# Proximity partners of the mitochondrial carrier Odc1 in baker's yeast, mapped by desthiobiotin labeling

Odc1 is a yeast mitochondrial 2-oxodicarboxylate carrier of the SLC25 family. Carriers like it are made in the cytosol, enter through the TOM complex in the outer membrane and are inserted into the inner membrane by the TIM22 translocase. Here Odc1 was fused to DestniID, an engineered ligase that tags nearby proteins with desthiobiotin. Cells grown on lactate were induced with galactose for 1 h and then given desthiobiotin for 3 h, so labeling catches newly made Odc1. Labeled proteins were captured on streptavidin and compared with cells carrying an empty vector.

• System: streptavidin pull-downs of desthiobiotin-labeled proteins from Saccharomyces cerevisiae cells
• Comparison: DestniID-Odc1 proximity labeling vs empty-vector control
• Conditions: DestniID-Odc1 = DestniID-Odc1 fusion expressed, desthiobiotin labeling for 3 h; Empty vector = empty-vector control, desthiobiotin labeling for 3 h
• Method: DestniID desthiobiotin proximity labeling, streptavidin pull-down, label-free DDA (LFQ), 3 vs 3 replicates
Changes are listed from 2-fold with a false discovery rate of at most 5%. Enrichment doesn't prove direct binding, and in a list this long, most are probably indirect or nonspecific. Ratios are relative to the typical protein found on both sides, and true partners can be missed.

Of 2964 proteins tested, 167 were enriched.

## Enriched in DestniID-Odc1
• HSP10 – 10 kDa heat shock protein, mitochondrial; 240x, 3/3 agree
• MFB1 – Mitochondrial F-box protein MFB1; 150x, 3/3 agree
• PDX1 – Pyruvate dehydrogenase complex protein X component, mitochondrial; 31x, 3/3 agree
• YNL208W – Uncharacterized protein YNL208W; 22x, 3/3 agree
• REX2 – Oligoribonuclease, mitochondrial; 18x, 3/3 agree
• RSM22 – Ribosome assembly protein RSM22, mitochondrial; 14x, 3/3 agree
• NSP1 – Nucleoporin NSP1; 13x, 3/3 agree
• MRP21 – Small ribosomal subunit protein bS21m; 12x, 3/3 agree
• SGT1 – Protein SGT1; 11x, 3/3 agree
• TAM41 – Phosphatidate cytidylyltransferase, mitochondrial; 11x, 3/3 agree
• ODC1 – Mitochondrial 2-oxodicarboxylate carrier 1; 11x, 3/3 agree
• AIM21 – Altered inheritance of mitochondria protein 21; 10x, 3/3 agree
• ATP12 – Protein ATP12, mitochondrial; 8.1x, 3/3 agree
• MTF2 – Mitochondrial translation factor 2; 7.8x, 3/3 agree
• ATP7 – ATP synthase subunit d, mitochondrial; 6.5x, 3/3 agree
• RSM19 – Small ribosomal subunit protein uS19m; 5.8x, 3/3 agree
• PAR32 – Protein PAR32; 5.2x, 3/3 agree
• PET123 – Small ribosomal subunit protein mS26; 5.2x, 3/3 agree
• TOM71 – Protein TOM71; 4.9x, 3/3 agree
• CCM1 – Mitochondrial 15S rRNA processing factor CCM1; 4.7x, 3/3 agree
• TOM20 – Mitochondrial import receptor subunit TOM20; 4.5x, 3/3 agree
• PTC7 – Protein phosphatase 2C homolog 7, mitochondrial; 4.3x, 3/3 agree
• XDJ1 – DnaJ protein homolog XDJ1; 4x, 3/3 agree
• AAT1 – Aspartate aminotransferase, mitochondrial; 4x, 3/3 agree
• COQ1 – Hexaprenyl pyrophosphate synthase, mitochondrial; 3.8x, 3/3 agree
• FMP32 – Protein FMP32, mitochondrial; 3.3x, 3/3 agree
• MRP4 – Small ribosomal subunit protein uS2m; 3.3x, 3/3 agree
• AFG1 – Protein AFG1; 3.3x, 3/3 agree
• MSO1 – Protein MSO1; 3.2x, 3/3 agree
• MRX9 – MIOREX complex component 9; 3.2x, 3/3 agree
• MDV1 – Mitochondrial division protein 1; 3.1x, 3/3 agree
• MSD1 – Aspartate--tRNA ligase, mitochondrial; 3x, 3/3 agree
• RSM7 – Small ribosomal subunit protein uS7m; 2.9x, 3/3 agree
• MRP51 – Small ribosomal subunit protein bS1m; 2.8x, 3/3 agree
• TFC1 – Transcription factor tau 95 kDa subunit; 2.7x, 3/3 agree
• RSM10 – Small ribosomal subunit protein uS10m; 2.7x, 3/3 agree
• MAS1 – Mitochondrial-processing peptidase subunit beta; 2.7x, 3/3 agree
• AIM32 – Altered inheritance of mitochondria protein 32; 2.7x, 3/3 agree
• COQ11 – MIOREX complex component 2; 2.6x, 3/3 agree
• PTC5 – [Pyruvate dehydrogenase [acetyl-transferring]]-phosphatase 1, mitochondrial; 2.6x, 3/3 agree
• CYC3 – Holocytochrome-c synthase; 2.6x, 3/3 agree
• PET54 – Protein PET54; 2.5x, 3/3 agree
• NTH2 – Probable trehalase; 2.5x, 3/3 agree
• BIO2 – Biotin synthase, mitochondrial; 2.4x, 3/3 agree
• MAS2 – Mitochondrial-processing peptidase subunit alpha; 2.4x, 3/3 agree
• CRP1 – Cruciform DNA-recognizing protein 1; 2.4x, 2/2 agree
• ATP11 – Protein ATP11, mitochondrial; 2.4x, 3/3 agree
• SDH7 – Succinate dehydrogenase assembly factor 3, mitochondrial; 2.4x, 3/3 agree
• MRPL13 – Large ribosomal subunit protein mL50; 2.3x, 3/3 agree
• OM45 – Mitochondrial outer membrane protein OM45; 2.3x, 3/3 agree
• ATP10 – Mitochondrial ATPase complex subunit ATP10; 2.3x, 3/3 agree
• IMP4 – U3 small nucleolar ribonucleoprotein protein IMP4; 2.3x, 3/3 agree
• HEM15 – Ferrochelatase, mitochondrial; 2.3x, 3/3 agree
• TRX3 – Thioredoxin-3, mitochondrial; 2.3x, 3/3 agree
• TMA22 – Translation machinery-associated protein 22; 2.3x, 3/3 agree
• SKY1 – Serine/threonine-protein kinase SKY1; 2.1x, 3/3 agree
• CSC1 – Calcium permeable stress-gated cation channel 1; 2.1x, 3/3 agree
• INA22 – Inner membrane assembly complex subunit 22; 2.1x, 3/3 agree
• ISU1 – Iron sulfur cluster assembly protein 1, mitochondrial; 2.1x, 3/3 agree
• GAL3 – Protein GAL3; 2.1x, 3/3 agree
• CIR2 – Probable electron transfer flavoprotein-ubiquinone oxidoreductase, mitochondrial; 2x, 3/3 agree
• MRPL11 – Large ribosomal subunit protein uL10m; 2x, 3/3 agree

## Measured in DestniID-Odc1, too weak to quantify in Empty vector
• SPC110 – Spindle pole body component 110; 3/3 replicates
• INH1 – F(1)-ATPase inhibitor IF(1), mitochondrial; 3/3 replicates
• OCT1 – Mitochondrial intermediate peptidase; 3/3 replicates
• SLM1 – Phosphatidylinositol 4,5-bisphosphate-binding protein SLM1; 3/3 replicates
• HSP12 – 12 kDa heat shock protein; 3/3 replicates
• LDO16 – Lipid droplet organization protein LDO16; 3/3 replicates
• PEX19 – Peroxisomal membrane protein import receptor PEX19; 3/3 replicates
• GIM3 – Prefoldin subunit 4; 3/3 replicates
• SDH8 – Succinate dehydrogenase assembly factor 4, mitochondrial; 3/3 replicates
• VMA10 – V-type proton ATPase subunit G; 3/3 replicates
• YOR022C – Probable phospholipase YOR022C, mitochondrial; 3/3 replicates
• UIP4 – ULP1-interacting protein 4; 3/3 replicates
• STF1 – F(1)-ATPase inhibitor STF1, mitochondrial; 3/3 replicates
• AIM41 – Altered inheritance of mitochondria protein 41, mitochondrial; 3/3 replicates
• HOS4 – Protein HOS4; 3/3 replicates
• SDH5 – Succinate dehydrogenase assembly factor 2, mitochondrial; 3/3 replicates
• VPS60 – Vacuolar protein-sorting-associated protein 60; 3/3 replicates
• SMY1 – Kinesin-related protein SMY1; 3/3 replicates
• PBI2 – Protease B inhibitor 2; 3/3 replicates
• CDC37 – Hsp90 co-chaperone Cdc37; 3/3 replicates
• GTF1 – Glutamyl-tRNA(Gln) amidotransferase subunit F, mitochondrial; 3/3 replicates
• YMR295C – Uncharacterized protein YMR295C; 3/3 replicates
• STB3 – Protein STB3; 3/3 replicates
• SPT4 – Transcription elongation factor SPT4; 3/3 replicates
• AIM34 – Altered inheritance of mitochondria protein 34, mitochondrial; 3/3 replicates
• RSM27 – Small ribosomal subunit protein mS33; 3/3 replicates
• KEI1 – Inositol phosphorylceramide synthase regulatory subunit KEI1; 3/3 replicates
• CDC16 – Anaphase-promoting complex subunit CDC16; 3/3 replicates
• SWD2 – COMPASS component SWD2; 3/3 replicates
• ZEO1 – Protein ZEO1; 3/3 replicates
• BSP1 – F-actin capping regulator BSP1; 3/3 replicates
• HAL1 – Halotolerance protein HAL1; 3/3 replicates
• SPG4 – Stationary phase protein 4; 3/3 replicates
• PKP1 – [Pyruvate dehydrogenase (acetyl-transferring)] kinase 1, mitochondrial; 3/3 replicates
• MTC1 – Maintenance of telomere capping protein 1; 3/3 replicates
• VPS64 – Vacuolar protein sorting-associated protein 64; 3/3 replicates
• LOC1 – 60S ribosomal subunit assembly/export protein LOC1; 3/3 replicates
• SRB2 – Mediator of RNA polymerase II transcription subunit 20; 3/3 replicates
• PEX22 – Peroxisome assembly protein 22; 3/3 replicates
• AIM11 – Altered inheritance of mitochondria protein 11; 3/3 replicates
• RXT3 – Transcriptional regulatory protein RXT3; 3/3 replicates
• RQT4 – RQC trigger complex subunit RQT4; 3/3 replicates
• MGE1 – GrpE protein homolog, mitochondrial; 3/3 replicates
• MRPL16 – Large ribosomal subunit protein uL16m; 3/3 replicates
• JAC1 – J-type co-chaperone JAC1, mitochondrial; 3/3 replicates
• UBP13 – Ubiquitin carboxyl-terminal hydrolase 13; 3/3 replicates
• TAF9 – SAGA complex/transcription factor TFIID complex subunit TAF9; 3/3 replicates
• MCM5 – Minichromosome maintenance protein 5; 3/3 replicates
• IES4 – Ino eighty subunit 4; 3/3 replicates
• ACF4 – Assembly-complementing factor 4; 3/3 replicates
• ADK2 – GTP:AMP phosphotransferase, mitochondrial; 3/3 replicates
• VPS54 – Vacuolar protein sorting-associated protein 54; 3/3 replicates
• SKG3 – Protein SKG3; 3/3 replicates
• NNR1 – NAD(P)H-hydrate epimerase; 3/3 replicates
• DDR48 – Stress protein DDR48; 3/3 replicates
• PET127 – Putative mitochondrial translation system component PET127; 3/3 replicates
• UBP11 – Ubiquitin carboxyl-terminal hydrolase 11; 3/3 replicates
• MRP8 – Uncharacterized protein MRP8; 3/3 replicates
• YJR149W – Putative nitronate monooxygenase; 3/3 replicates
• ISF1 – Increasing suppression factor 1; 3/3 replicates
• HIF1 – HAT1-interacting factor 1; 3/3 replicates
• CWC22 – Pre-mRNA-splicing factor CWC22; 3/3 replicates
• SAD1 – Pre-mRNA-splicing factor SAD1; 3/3 replicates
• SLX9 – Ribosome biogenesis protein SLX9; 3/3 replicates
• STB1 – Protein STB1; 3/3 replicates
• GRS2 – Glycine--tRNA ligase 2; 3/3 replicates
• YUH1 – Ubiquitin carboxyl-terminal hydrolase YUH1; 3/3 replicates
• SAM4 – Homocysteine S-methyltransferase 2; 3/3 replicates
• INP2 – Inheritance of peroxisomes protein 2; 3/3 replicates
• PCF11 – Protein PCF11; 3/3 replicates
• YDL183C – Uncharacterized protein YDL183C; 3/3 replicates
• SNG1 – Nitrosoguanidine resistance protein SNG1; 3/3 replicates
• YMC2 – Carrier protein YMC2, mitochondrial; 3/3 replicates
• YAP3 – AP-1-like transcription factor YAP3; 3/3 replicates
• MSS18 – Protein MSS18; 3/3 replicates
• FIR1 – Factor interacting with REF2; 3/3 replicates
• PEP4 – Saccharopepsin; 3/3 replicates
• YER079W – Uncharacterized protein YER079W; 3/3 replicates
• UME1 – Transcriptional regulatory protein UME1; 3/3 replicates
• HER2 – Glutamyl-tRNA(Gln) amidotransferase subunit A, mitochondrial; 3/3 replicates
• SAP1 – Protein SAP1; 3/3 replicates
• ATP25 – ATPase synthesis protein 25, mitochondrial; 3/3 replicates
• CWC27 – Peptidyl-prolyl isomerase CWC27; 3/3 replicates
• MTG2 – GTPase MTG2, mitochondrial; 3/3 replicates
• MAL12/MAL32 – Alpha-glucosidase MAL12; 3/3 replicates
• MCM10 – Minichromosome maintenance protein 10; 3/3 replicates
• UBP10 – Ubiquitin carboxyl-terminal hydrolase 10; 3/3 replicates
• RRP46 – Exosome complex component RRP46; 3/3 replicates
• AXL2 – Axial budding pattern protein 2; 3/3 replicates
• AEP3 – ATPase expression protein 3; 3/3 replicates
• VPS53 – Vacuolar protein sorting-associated protein 53; 3/3 replicates
• ATG13 – Autophagy-related protein 13; 3/3 replicates
• UPF3 – Nonsense-mediated mRNA decay protein 3; 3/3 replicates
• ATG1 – Serine/threonine-protein kinase ATG1; 3/3 replicates
• YNL040W – Putative alanyl-tRNA editing protein alaX; 3/3 replicates
• MAK3 – N-alpha-acetyltransferase 30; 3/3 replicates
• SIR4 – Regulatory protein SIR4; 3/3 replicates
• POT1 – 3-ketoacyl-CoA thiolase, peroxisomal; 3/3 replicates
• YGR122W – Uncharacterized protein YGR122W; 3/3 replicates
• PAN2 – PAN2-PAN3 deadenylation complex catalytic subunit PAN2; 3/3 replicates
• MRX4 – MIOREX complex component 4; 3/3 replicates
• TOA2 – Transcription initiation factor IIA subunit 2; 3/3 replicates
• PTP3 – Tyrosine-protein phosphatase 3; 3/3 replicates
• KEL2 – Kelch repeat-containing protein 2; 3/3 replicates
• MIP1 – DNA polymerase gamma; 3/3 replicates

Many of the enriched proteins are mitochondrial, including the outer-membrane import receptors TOM20 and TOM71, the matrix co-chaperonin HSP10, and several small mitoribosomal subunit proteins (MRP21, RSM19, PET123, MRP4, RSM10). This fits a carrier caught during and shortly after import. Proximity labeling marks neighbours within a short range, so an enriched protein need not bind Odc1 directly.